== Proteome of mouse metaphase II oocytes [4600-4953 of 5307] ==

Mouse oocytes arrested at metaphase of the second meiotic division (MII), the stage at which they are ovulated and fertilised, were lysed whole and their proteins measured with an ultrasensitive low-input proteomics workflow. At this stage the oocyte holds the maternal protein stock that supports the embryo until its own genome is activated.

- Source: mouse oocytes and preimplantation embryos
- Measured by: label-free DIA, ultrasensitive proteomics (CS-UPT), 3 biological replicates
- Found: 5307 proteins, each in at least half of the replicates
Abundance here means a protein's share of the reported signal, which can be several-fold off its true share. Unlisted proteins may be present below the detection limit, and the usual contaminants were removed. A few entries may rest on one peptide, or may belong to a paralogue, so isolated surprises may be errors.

4600. Utp15, U3 small nucleolar RNA-associated protein 15 homolog: 8.8 ppm, detected in 2 of 3
4601. Rmnd5a, E3 ubiquitin-protein ligase RMND5A: 8.8 ppm
4602. Atp11b, Phospholipid-transporting ATPase IF: 8.8 ppm
4603. FAM120A, Constitutive coactivator of PPAR-gamma-like protein 1: 8.8 ppm
4604. Saysd1, SAYSvFN domain-containing protein 1: 8.8 ppm
4605. Tnrc6b, Trinucleotide repeat-containing gene 6B protein: 8.8 ppm
4606. Cd1d1, Antigen-presenting glycoprotein CD1d1: 8.8 ppm
4607. Anxa4, Annexin A4: 8.8 ppm
4608. Kdm6b, Lysine-specific demethylase 6B: 8.8 ppm
4609. Fchsd1, F-BAR and double SH3 domains protein 1: 8.8 ppm
4610. Mrps23, Small ribosomal subunit protein mS23: 8.7 ppm
4611. Atpsckmt, ATP synthase subunit C lysine N-methyltransferase: 8.7 ppm
4612. Rsrc1, Serine/Arginine-related protein 53: 8.7 ppm
4613. Vwa2, von Willebrand factor A domain-containing protein 2: 8.7 ppm
4614. Klhl11, Kelch-like protein 11: 8.7 ppm
4615. Nelfe, Negative elongation factor E: 8.7 ppm
4616. Mki67, Proliferation marker protein Ki-67: 8.7 ppm
4617. Zbtb7b, Zinc finger and BTB domain-containing protein 7B: 8.7 ppm
4618. Gas6, Growth arrest-specific protein 6: 8.6 ppm, detected in 2 of 3
4619. Mvd, Diphosphomevalonate decarboxylase: 8.6 ppm
4620. Papolg, Poly(A) polymerase gamma: 8.6 ppm
4621. Kbtbd4, Kelch repeat and BTB domain-containing protein 4: 8.6 ppm
4622. Rnf40, E3 ubiquitin-protein ligase BRE1B: 8.6 ppm
4623. Fmnl2, Formin-like protein 2: 8.6 ppm, detected in 2 of 3
4624. Nudt16, U8 snoRNA-decapping enzyme: 8.6 ppm
4625. Tex19.1, Testis-expressed protein 19.1: 8.6 ppm
4626. Bola3, BolA-like protein 3: 8.5 ppm
4627. Atp8a2, Phospholipid-transporting ATPase IB: 8.5 ppm
4628. Gtf3c4, General transcription factor 3C polypeptide 4: 8.5 ppm, detected in 2 of 3
4629. Pip4k2b, Phosphatidylinositol 5-phosphate 4-kinase type-2 beta: 8.5 ppm
4630. Mrpl1, Large ribosomal subunit protein uL1m: 8.5 ppm
4631. Naa20, N-alpha-acetyltransferase 20: 8.5 ppm
4632. Vps18, Vacuolar protein sorting-associated protein 18 homolog: 8.5 ppm
4633. Tppp3, Tubulin polymerization-promoting protein family member 3: 8.5 ppm
4634. Atf7ip, Activating transcription factor 7-interacting protein 1: 8.5 ppm
4635. Wdr7, WD repeat-containing protein 7: 8.4 ppm
4636. Timm29, Mitochondrial import inner membrane translocase subunit Tim29: 8.4 ppm
4637. Snx6, Sorting nexin-6: 8.4 ppm, detected in 2 of 3
4638. Nr2c2ap, Nuclear receptor 2C2-associated protein: 8.4 ppm
4639. Timm10b, Mitochondrial import inner membrane translocase subunit Tim10 B: 8.4 ppm
4640. Tspyl4, Testis-specific Y-encoded-like protein 4: 8.4 ppm
4641. Suclg2, Succinate--CoA ligase [GDP-forming] subunit beta, mitochondrial: 8.4 ppm
4642. Ccdc43, Coiled-coil domain-containing protein 43: 8.4 ppm
4643. Ckmt1, Creatine kinase U-type, mitochondrial: 8.3 ppm
4644. Mansc1, MANSC domain-containing protein 1: 8.3 ppm
4645. Rab11fip5, Rab11 family-interacting protein 5: 8.3 ppm
4646. Arhgap21, Rho GTPase-activating protein 21: 8.3 ppm
4647. Ttll4, Tubulin monoglutamylase TTLL4: 8.3 ppm
4648. Msn, Moesin: 8.3 ppm
4649. Ddx20, Probable ATP-dependent RNA helicase DDX20: 8.3 ppm
4650. Svip, Small VCP/p97-interacting protein: 8.3 ppm
4651. Elapor2, Endosome/lysosome-associated apoptosis and autophagy regulator family member 2: 8.2 ppm
4652. Cd81, CD81 antigen: 8.2 ppm
4653. Mtmr4, Phosphatidylinositol-3,5-bisphosphate 3-phosphatase MTMR4: 8.2 ppm
4654. Xpot, Exportin-T: 8.2 ppm, detected in 2 of 3
4655. Stard5, StAR-related lipid transfer protein 5: 8.2 ppm
4656. Mrpl19, Large ribosomal subunit protein bL19m: 8.2 ppm, detected in 2 of 3
4657. Npm3, Nucleoplasmin-3: 8.2 ppm
4658. Naaa, N-acylethanolamine-hydrolyzing acid amidase: 8.2 ppm
4659. Hnrnpul1, Heterogeneous nuclear ribonucleoprotein U-like protein 1: 8.2 ppm, detected in 2 of 3
4660. Ablim2, Actin-binding LIM protein 2: 8.2 ppm
4661. Ndufaf6, NADH dehydrogenase (ubiquinone) complex I, assembly factor 6: 8.2 ppm
4662. Lyrm9, LYR motif-containing protein 9: 8.1 ppm
4663. Zfr, Zinc finger RNA-binding protein: 8.1 ppm
4664. Ctnna2, Catenin alpha-2: 8.1 ppm
4665. Eppk1, Epiplakin: 8.1 ppm
4666. Agap1, Arf-GAP with GTPase, ANK repeat and PH domain-containing protein 1: 8.1 ppm
4667. Ngrn, Neugrin: 8.1 ppm
4668. Pank4, 4'-phosphopantetheine phosphatase: 8.1 ppm
4669. Rad54l2, Helicase ARIP4: 8.1 ppm
4670. Mrps12, Small ribosomal subunit protein uS12m: 8.1 ppm
4671. Coq8a, Atypical kinase COQ8A, mitochondrial: 8.1 ppm, detected in 2 of 3
4672. Rprd2, Regulation of nuclear pre-mRNA domain-containing protein 2: 8.1 ppm
4673. Cdk7, Cyclin-dependent kinase 7: 8 ppm
4674. Grm1, Metabotropic glutamate receptor 1: 8 ppm
4675. Ecd, Protein ecdysoneless homolog: 8 ppm
4676. Actn2, Alpha-actinin-2: 8 ppm, detected in 2 of 3
4677. Slc31a1, High affinity copper uptake protein 1: 8 ppm, detected in 2 of 3
4678. Dpf2, Zinc finger protein ubi-d4: 8 ppm
4679. Cenps, Centromere protein S: 8 ppm
4680. Smarcal1, SWI/SNF-related matrix-associated actin-dependent regulator of chromatin subfamily A-like protein 1: 8 ppm
4681. Pcbp3, Poly(rC)-binding protein 3: 7.9 ppm
4682. Uxt, Protein UXT: 7.9 ppm
4683. Zfand2a, AN1-type zinc finger protein 2A: 7.9 ppm
4684. Rhog, Rho-related GTP-binding protein RhoG: 7.9 ppm
4685. Als2, Alsin: 7.9 ppm
4686. Zfyve1, Zinc finger FYVE domain-containing protein 1: 7.9 ppm
4687. Sltm, SAFB-like transcription modulator: 7.9 ppm, detected in 2 of 3
4688. Gpd2, Glycerol-3-phosphate dehydrogenase, mitochondrial: 7.8 ppm, detected in 2 of 3
4689. Grwd1, Glutamate-rich WD repeat-containing protein 1: 7.8 ppm, detected in 2 of 3
4690. Pwwp3a, PWWP domain-containing DNA repair factor 3A: 7.8 ppm, detected in 2 of 3
4691. Polr3k, DNA-directed RNA polymerase III subunit RPC10: 7.8 ppm, detected in 2 of 3
4692. Tubgcp3, Gamma-tubulin complex component 3: 7.8 ppm
4693. Gins2, DNA replication complex GINS protein PSF2: 7.8 ppm
4694. Atg4b, Cysteine protease ATG4B: 7.8 ppm
4695. Adar, Double-stranded RNA-specific adenosine deaminase: 7.7 ppm
4696. Tomm22, Mitochondrial import receptor subunit TOM22 homolog: 7.7 ppm
4697. Crebbp, Histone lysine acetyltransferase CREBBP: 7.7 ppm
4698. Scrn3, Secernin-3: 7.7 ppm
4699. Dtd1, D-aminoacyl-tRNA deacylase 1: 7.7 ppm
4700. Tada1, Transcriptional adapter 1: 7.7 ppm
4701. Arrb2, Beta-arrestin-2: 7.7 ppm, detected in 2 of 3
4702. Edem2, ER degradation-enhancing alpha-mannosidase-like protein 2: 7.7 ppm
4703. Ctdspl2, CTD small phosphatase-like protein 2: 7.7 ppm
4704. Kyat1, Kynurenine--oxoglutarate transaminase 1: 7.6 ppm
4705. Pum1, Pumilio homolog 1: 7.6 ppm, detected in 2 of 3
4706. Mrpl33, Large ribosomal subunit protein bL33m: 7.6 ppm
4707. Smim1, Small integral membrane protein 1: 7.6 ppm
4708. Riok1, Serine/threonine-protein kinase RIO1: 7.6 ppm, detected in 2 of 3
4709. Pdxk, Pyridoxal kinase: 7.6 ppm
4710. Colgalt1, Procollagen galactosyltransferase 1: 7.5 ppm, detected in 2 of 3
4711. Ctc1, CST complex subunit CTC1: 7.5 ppm
4712. Slc26a9, Solute carrier family 26 member 9: 7.5 ppm
4713. Sfswap, Splicing factor, suppressor of white-apricot homolog: 7.5 ppm
4714. Slmap, Sarcolemmal membrane-associated protein: 7.5 ppm
4715. Ptrh1, Probable peptidyl-tRNA hydrolase: 7.5 ppm
4716. Ift25, Intraflagellar transport protein 25 homolog: 7.5 ppm, detected in 2 of 3
4717. Bcas1, Breast carcinoma-amplified sequence 1 homolog: 7.5 ppm
4718. Gimap5/Gimap3, GTPase IMAP family member 5: 7.5 ppm
4719. Hnrnpll, Heterogeneous nuclear ribonucleoprotein L-like: 7.4 ppm
4720. Mtfmt, Methionyl-tRNA formyltransferase, mitochondrial: 7.4 ppm
4721. Gucy2e, Retinal guanylyl cyclase 1: 7.4 ppm
4722. Midn, Midnolin: 7.4 ppm
4723. Dcaf5, DDB1- and CUL4-associated factor 5: 7.4 ppm
4724. Pltp, Phospholipid transfer protein: 7.4 ppm
4725. Kansl2, KAT8 regulatory NSL complex subunit 2: 7.4 ppm
4726. Ptpra, Receptor-type tyrosine-protein phosphatase alpha: 7.4 ppm
4727. Pga5, Pepsin A-5: 7.4 ppm
4728. Ubr1, E3 ubiquitin-protein ligase UBR1: 7.4 ppm
4729. Nmt2, Glycylpeptide N-tetradecanoyltransferase 2: 7.4 ppm
4730. Eya3, Protein phosphatase EYA3: 7.4 ppm
4731. Ssna1, Microtubule nucleation factor SSNA1: 7.3 ppm
4732. Gpatch8, G patch domain-containing protein 8: 7.3 ppm
4733. Polrmt, DNA-directed RNA polymerase, mitochondrial: 7.3 ppm
4734. Rph3a, Rabphilin-3A: 7.3 ppm
4735. Gtf2f1, General transcription factor IIF subunit 1: 7.3 ppm
4736. H6pd, GDH/6PGL endoplasmic bifunctional protein: 7.3 ppm
4737. Fra10ac1, Protein FRA10AC1 homolog: 7.3 ppm
4738. Ppp1r12c, Protein phosphatase 1 regulatory subunit 12C: 7.3 ppm
4739. Ctnnbl1, Beta-catenin-like protein 1: 7.3 ppm
4740. Prmt3, Protein arginine N-methyltransferase 3: 7.3 ppm
4741. Sap25, Histone deacetylase complex subunit SAP25: 7.3 ppm
4742. Sh3yl1, SH3 domain-containing YSC84-like protein 1: 7.2 ppm
4743. Zng1, Zinc-regulated GTPase metalloprotein activator 1: 7.2 ppm
4744. Orc3, Origin recognition complex subunit 3: 7.2 ppm
4745. Bckdha, 2-oxoisovalerate dehydrogenase subunit alpha, mitochondrial: 7.2 ppm
4746. Orc5, Origin recognition complex subunit 5: 7.2 ppm
4747. Abat, 4-aminobutyrate aminotransferase, mitochondrial: 7.2 ppm
4748. Mtif2, Translation initiation factor IF-2, mitochondrial: 7.2 ppm
4749. Hspa12a, Heat shock 70 kDa protein 12A: 7.2 ppm
4750. Fiz1, Flt3-interacting zinc finger protein 1: 7.2 ppm
4751. Nfya, Nuclear transcription factor Y subunit alpha: 7.2 ppm
4752. Abi2, Abl interactor 2: 7.2 ppm
4753. Polr2l, DNA-directed RNA polymerases I, II, and III subunit RPABC5: 7.1 ppm, detected in 2 of 3
4754. Pcgf6, Polycomb group RING finger protein 6: 7.1 ppm
4755. Zswim8, Zinc finger SWIM domain-containing protein 8: 7.1 ppm
4756. Sgsm1, Small G protein signaling modulator 1: 7.1 ppm
4757. Rbpms, RNA-binding protein with multiple splicing: 7.1 ppm
4758. Ncbp2, Nuclear cap-binding protein subunit 2: 7.1 ppm
4759. Lama5, Laminin subunit alpha-5: 7.1 ppm
4760. Rbfox2, RNA binding protein fox-1 homolog 2: 7.1 ppm
4761. Tmem123, Porimin: 7.1 ppm, detected in 2 of 3
4762. Fam210a, Protein FAM210A: 7.1 ppm
4763. Sfxn2, Sideroflexin-2: 7 ppm
4764. Mgmt, Methylated-DNA--protein-cysteine methyltransferase: 7 ppm
4765. Cep131, Centrosomal protein of 131 kDa: 7 ppm
4766. Ntaq1, Protein N-terminal glutamine amidohydrolase: 7 ppm
4767. Scap, Sterol regulatory element-binding protein cleavage-activating protein: 7 ppm
4768. Rif1, Telomere-associated protein RIF1: 7 ppm
4769. Pum3, Pumilio homolog 3: 7 ppm
4770. Mrps17, Small ribosomal subunit protein uS17m: 6.9 ppm
4771. Tmem87a, Transmembrane protein 87A: 6.9 ppm
4772. Vrtn, Vertnin: 6.9 ppm
4773. Bccip, BRCA2 and CDKN1A-interacting protein: 6.9 ppm
4774. Hacd2, Very-long-chain (3R)-3-hydroxyacyl-CoA dehydratase 2: 6.9 ppm
4775. Dlg5, Disks large homolog 5: 6.9 ppm
4776. Zyx, Zyxin: 6.9 ppm
4777. Kif1b, Kinesin-like protein KIF1B: 6.9 ppm
4778. Smap, Small acidic protein: 6.9 ppm
4779. Bag1, BAG family molecular chaperone regulator 1: 6.9 ppm
4780. Pctp, Phosphatidylcholine transfer protein: 6.9 ppm
4781. Ttyh2, Protein tweety homolog 2: 6.9 ppm, detected in 2 of 3
4782. Mars2, Methionine--tRNA ligase, mitochondrial: 6.8 ppm
4783. Akap13, A-kinase anchor protein 13: 6.8 ppm
4784. Prp4k, Serine/threonine-protein kinase PRP4 homolog: 6.8 ppm
4785. Mettl16, RNA N(6)-adenosine-methyltransferase METTL16: 6.8 ppm, detected in 2 of 3
4786. Rabl6, Rab-like protein 6: 6.8 ppm
4787. Tefm, Transcription elongation factor, mitochondrial: 6.8 ppm
4788. Inpp5d, Phosphatidylinositol 3,4,5-trisphosphate 5-phosphatase 1: 6.8 ppm
4789. Lyst, Lysosomal-trafficking regulator: 6.8 ppm
4790. Wnt6, Protein Wnt-6: 6.8 ppm
4791. Mgrn1, E3 ubiquitin-protein ligase MGRN1: 6.8 ppm
4792. Hmgcr, 3-hydroxy-3-methylglutaryl-coenzyme A reductase: 6.7 ppm
4793. Ccdc127, Coiled-coil domain-containing protein 127: 6.7 ppm
4794. Man2a1, Alpha-mannosidase 2: 6.7 ppm
4795. Furin, Furin: 6.7 ppm
4796. Wasf1, Actin-binding protein WASF1: 6.7 ppm
4797. Ilvbl, 2-hydroxyacyl-CoA lyase 2: 6.7 ppm
4798. Csnk1g1, Casein kinase I isoform gamma-1: 6.7 ppm
4799. Exosc7, Exosome complex exonuclease RRP42: 6.7 ppm
4800. Fn1, Fibronectin: 6.6 ppm
4801. Ldlrap1, Low density lipoprotein receptor adapter protein 1: 6.6 ppm
4802. Glmp, Glycosylated lysosomal membrane protein: 6.6 ppm
4803. Ark2n, Protein ARK2N: 6.6 ppm
4804. Vim, Vimentin: 6.6 ppm
4805. Gpr107, Protein GPR107: 6.6 ppm
4806. Glg1, Golgi apparatus protein 1: 6.6 ppm
4807. Ncoa6, Nuclear receptor coactivator 6: 6.5 ppm
4808. Paxip1, PAX-interacting protein 1: 6.5 ppm
4809. Pias1/Pias2, E3 SUMO-protein ligase PIAS1: 6.5 ppm
4810. Prps1, Ribose-phosphate pyrophosphokinase 1: 6.5 ppm
4811. Pdcd11, Protein RRP5 homolog: 6.5 ppm
4812. B4gat1, Beta-1,4-glucuronyltransferase 1: 6.5 ppm
4813. Mrps7, Small ribosomal subunit protein uS7m: 6.5 ppm
4814. Clasp1, CLIP-associating protein 1: 6.5 ppm
4815. Utp6, U3 small nucleolar RNA-associated protein 6 homolog: 6.5 ppm
4816. Sh3d19, SH3 domain-containing protein 19: 6.5 ppm
4817. Ppl, Periplakin: 6.5 ppm
4818. Lpp, Lipoma-preferred partner homolog: 6.4 ppm
4819. Serinc1, Serine incorporator 1: 6.4 ppm
4820. Mtf1, Metal regulatory transcription factor 1: 6.4 ppm
4821. Mttp, Microsomal triglyceride transfer protein large subunit: 6.4 ppm
4822. Stam, Signal transducing adapter molecule 1: 6.4 ppm
4823. Slu7, Pre-mRNA-splicing factor SLU7: 6.4 ppm
4824. Bnc1, Zinc finger protein basonuclin-1: 6.4 ppm
4825. Mrps35, Small ribosomal subunit protein mS35: 6.4 ppm
4826. Nf1, Neurofibromin: 6.3 ppm
4827. Pex19, Peroxisomal biogenesis factor 19: 6.3 ppm
4828. Sptlc2, Serine palmitoyltransferase 2: 6.3 ppm, detected in 2 of 3
4829. Nhp2, H/ACA ribonucleoprotein complex subunit 2: 6.3 ppm
4830. Znf654, Zinc finger protein 654: 6.3 ppm
4831. Mrps9, Small ribosomal subunit protein uS9m: 6.3 ppm
4832. Phyhip, Phytanoyl-CoA hydroxylase-interacting protein: 6.3 ppm
4833. Pofut1, GDP-fucose protein O-fucosyltransferase 1: 6.2 ppm
4834. Sumf1, Formylglycine-generating enzyme: 6.2 ppm
4835. Sfxn1, Sideroflexin-1: 6.2 ppm
4836. Akap8, A-kinase anchor protein 8: 6.2 ppm, detected in 2 of 3
4837. Timm17b, Mitochondrial import inner membrane translocase subunit Tim17-B: 6.2 ppm
4838. Rrp15, RRP15-like protein: 6.2 ppm, detected in 2 of 3
4839. Sort1, Sortilin: 6.2 ppm
4840. Rab13, Ras-related protein Rab-13: 6.2 ppm
4841. Ddx56, Probable ATP-dependent RNA helicase DDX56: 6.2 ppm
4842. Snx1, Sorting nexin-1: 6.2 ppm
4843. Setd1a, Histone-lysine N-methyltransferase SETD1A: 6.2 ppm
4844. Irs4, Insulin receptor substrate 4: 6.2 ppm
4845. Coq4, Ubiquinone biosynthesis protein COQ4 homolog, mitochondrial: 6.1 ppm
4846. Igf1r, Insulin-like growth factor 1 receptor: 6.1 ppm
4847. Mrnip, MRN complex-interacting protein: 6.1 ppm
4848. Rbm28, RNA-binding protein 28: 6.1 ppm, detected in 2 of 3
4849. Hnrnph2, Heterogeneous nuclear ribonucleoprotein H2: 6.1 ppm
4850. Trim27, Zinc finger protein RFP: 6.1 ppm
4851. Gorasp1, Golgi reassembly-stacking protein 1: 6 ppm
4852. Uri1, Unconventional prefoldin RPB5 interactor: 6 ppm
4853. Nucb2, Nucleobindin-2: 6 ppm
4854. Lyar, Cell growth-regulating nucleolar protein: 6 ppm, detected in 2 of 3
4855. Pxn, Paxillin: 6 ppm
4856. Grb7, Growth factor receptor-bound protein 7: 6 ppm, detected in 2 of 3
4857. Plekha1, Pleckstrin homology domain-containing family A member 1: 6 ppm
4858. Ormdl1/Ormdl2, ORM1-like protein 1: 6 ppm
4859. Med24, Mediator of RNA polymerase II transcription subunit 24: 6 ppm, detected in 2 of 3
4860. Eif4ebp1, Eukaryotic translation initiation factor 4E-binding protein 1: 6 ppm
4861. Gkap1, G kinase-anchoring protein 1: 6 ppm
4862. Chka, Choline kinase alpha: 5.9 ppm
4863. Esco2, N-acetyltransferase ESCO2: 5.9 ppm
4864. Enah, Protein enabled homolog: 5.9 ppm
4865. Phax, Phosphorylated adapter RNA export protein: 5.9 ppm
4866. Taok2, Serine/threonine-protein kinase TAO2: 5.9 ppm
4867. Pof1b, Protein POF1B: 5.9 ppm, detected in 2 of 3
4868. Brwd1, Bromodomain and WD repeat-containing protein 1: 5.9 ppm
4869. Lrba, Lipopolysaccharide-responsive and beige-like anchor protein: 5.9 ppm
4870. Vps37b, Vacuolar protein sorting-associated protein 37B: 5.9 ppm, detected in 2 of 3
4871. Dpysl2, Dihydropyrimidinase-related protein 2: 5.9 ppm, detected in 2 of 3
4872. Amot, Angiomotin: 5.9 ppm
4873. Crbn, Protein cereblon: 5.8 ppm
4874. Mettl9, Protein-L-histidine N-pros-methyltransferase: 5.8 ppm
4875. Zrsr2, U2 small nuclear ribonucleoprotein auxiliary factor 35 kDa subunit-related protein 2: 5.8 ppm
4876. Fnip1, Folliculin-interacting protein 1: 5.8 ppm
4877. Pi4k2b, Phosphatidylinositol 4-kinase type 2-beta: 5.8 ppm
4878. Zwint, Outer kinetochore KNL1 complex subunit ZWINT: 5.8 ppm, detected in 2 of 3
4879. Clk2, Dual specificity protein kinase CLK2: 5.8 ppm
4880. Cbx3, Chromobox protein homolog 3: 5.8 ppm
4881. Sntb2, Beta-2-syntrophin: 5.8 ppm
4882. Aldh1a2, Retinal dehydrogenase 2: 5.7 ppm
4883. Mboat2, Membrane-bound glycerophospholipid O-acyltransferase 2: 5.7 ppm
4884. Hspa13, Heat shock 70 kDa protein 13: 5.7 ppm
4885. Borcs5, BLOC-1-related complex subunit 5: 5.7 ppm
4886. Abhd17b, Alpha/beta hydrolase domain-containing protein 17B: 5.7 ppm
4887. Ankrd13a, Ankyrin repeat domain-containing protein 13A: 5.7 ppm
4888. Ehmt1, Histone-lysine N-methyltransferase EHMT1: 5.7 ppm
4889. Eapp, E2F-associated phosphoprotein: 5.7 ppm
4890. Brdt, Bromodomain testis-specific protein: 5.7 ppm
4891. Hycc2, Hyccin 2: 5.7 ppm
4892. Ccdc61, Centrosomal protein CCDC61: 5.7 ppm, detected in 2 of 3
4893. Mnat1, CDK-activating kinase assembly factor MAT1: 5.7 ppm
4894. Asap2, Arf-GAP with SH3 domain, ANK repeat and PH domain-containing protein 2: 5.7 ppm
4895. Pef1, Peflin: 5.7 ppm
4896. Polb, DNA polymerase beta: 5.6 ppm
4897. Wsb1, WD repeat and SOCS box-containing protein 1: 5.6 ppm
4898. Ncoa3, Nuclear receptor coactivator 3: 5.6 ppm
4899. Nosip, Nitric oxide synthase-interacting protein: 5.6 ppm
4900. S100a14, Protein S100-A14: 5.6 ppm
4901. Hps3, BLOC-2 complex member HPS3: 5.6 ppm
4902. Asah1, Acid ceramidase: 5.6 ppm
4903. Prkci, Protein kinase C iota type: 5.6 ppm
4904. Dnaaf9, Dynein axonemal assembly factor 9: 5.6 ppm
4905. H1-0, Histone H1.0: 5.5 ppm
4906. Ikbkg, NF-kappa-B essential modulator: 5.5 ppm, detected in 2 of 3
4907. TCAIM, T-cell activation inhibitor, mitochondrial: 5.5 ppm
4908. Q6PIU9, Uncharacterized protein FLJ45252 homolog: 5.5 ppm
4909. Thoc1, THO complex subunit 1: 5.5 ppm
4910. Rnf11, RING finger protein 11: 5.5 ppm, detected in 2 of 3
4911. Cactin, Splicing factor Cactin: 5.5 ppm
4912. Fbxo21, F-box only protein 21: 5.5 ppm
4913. Zhx3, Zinc fingers and homeoboxes protein 3: 5.5 ppm
4914. Rbm33, RNA-binding protein 33: 5.5 ppm
4915. Cnot8, CCR4-NOT transcription complex subunit 8: 5.5 ppm
4916. Fgf1, Fibroblast growth factor 1: 5.5 ppm
4917. Aar2, Protein AAR2 homolog: 5.5 ppm, detected in 2 of 3
4918. Rpgrip1l, Protein fantom: 5.5 ppm
4919. Dhx32, Putative pre-mRNA-splicing factor ATP-dependent RNA helicase DHX32: 5.5 ppm
4920. Tmx4, Thioredoxin-related transmembrane protein 4: 5.5 ppm
4921. Zcchc2, Zinc finger CCHC domain-containing protein 2: 5.5 ppm
4922. Tubgcp4, Gamma-tubulin complex component 4: 5.5 ppm, detected in 2 of 3
4923. Taco1, Translational activator of cytochrome c oxidase 1: 5.4 ppm
4924. Gemin8, Gem-associated protein 8: 5.4 ppm
4925. Klhdc4, Kelch domain-containing protein 4: 5.4 ppm
4926. Elovl5, Very long chain fatty acid elongase 5: 5.4 ppm
4927. Mrps2, Small ribosomal subunit protein uS2m: 5.4 ppm
4928. Trim26, Tripartite motif-containing protein 26: 5.4 ppm
4929. Dbil5, Diazepam-binding inhibitor-like 5: 5.4 ppm, detected in 2 of 3
4930. Tmco6, Transmembrane and coiled-coil domain-containing protein 6: 5.4 ppm
4931. Cdk9, Cyclin-dependent kinase 9: 5.4 ppm
4932. Nudt4, Diphosphoinositol polyphosphate phosphohydrolase 2: 5.4 ppm, detected in 2 of 3
4933. Ckap2l, Cytoskeleton-associated protein 2-like: 5.3 ppm
4934. Cep44, Centrosomal protein of 44 kDa: 5.3 ppm
4935. Snx5, Sorting nexin-5: 5.3 ppm
4936. Arhgef1, Rho guanine nucleotide exchange factor 1: 5.3 ppm
4937. Gtf2h2, General transcription factor IIH subunit 2: 5.3 ppm, detected in 2 of 3
4938. Tysnd1, Peroxisomal leader peptide-processing protease: 5.3 ppm
4939. Ints7, Integrator complex subunit 7: 5.3 ppm, detected in 2 of 3
4940. Pdcl, Phosducin-like protein: 5.3 ppm
4941. Dbndd1, Dysbindin domain-containing protein 1: 5.3 ppm
4942. Cnih4, Protein cornichon homolog 4: 5.3 ppm
4943. Trmt1l, tRNA (guanine(27)-N(2))-dimethyltransferase: 5.2 ppm
4944. Rgs3, Regulator of G-protein signaling 3: 5.2 ppm
4945. Sh3bgrl2, SH3 domain-binding glutamic acid-rich-like protein 2: 5.2 ppm
4946. Tut7, Terminal uridylyltransferase 7: 5.1 ppm
4947. Foxo1, Forkhead box protein O1: 5.1 ppm
4948. Aasdhppt, L-aminoadipate-semialdehyde dehydrogenase-phosphopantetheinyl transferase: 5.1 ppm
4949. Zfp91, E3 ubiquitin-protein ligase ZFP91: 5.1 ppm
4950. Urb1, Nucleolar pre-ribosomal-associated protein 1: 5.1 ppm, detected in 2 of 3
4951. Sidt1, SID1 transmembrane family member 1: 5.1 ppm
4952. Gpt2, Alanine aminotransferase 2: 5.1 ppm
4953. Shoc2, Leucine-rich repeat protein SHOC-2: 5.1 ppm